## Interferon-induced protein 44-like (ifi44a1) in Danio rerio

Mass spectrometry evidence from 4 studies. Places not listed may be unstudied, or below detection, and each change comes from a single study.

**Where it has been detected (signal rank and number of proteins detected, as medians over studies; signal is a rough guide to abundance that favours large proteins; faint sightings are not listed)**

• gastrointestinal tract	#300 of 1700 (1 study)
• sperm	#1400 of 4700 (1 study)
• liver	#3400 of 5200 (1 study)
• PAC2 cells	#3900 of 6400 (1 study)

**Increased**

• zebrafish PAC2 embryonic cell line cultured cells; day 14 (stationary phase) vs day 8 (exponential phase): 2.3x (n=4)
• zebrafish PAC2 embryonic cell line cultured cells; day 28 (late stationary phase) vs day 4 (early exponential phase): 3.1x (n=3)
• zebrafish PAC2 embryonic cell line cultured cells; day 18 (early stationary phase) vs day 7 (mid-exponential phase): 2.2x (n=3)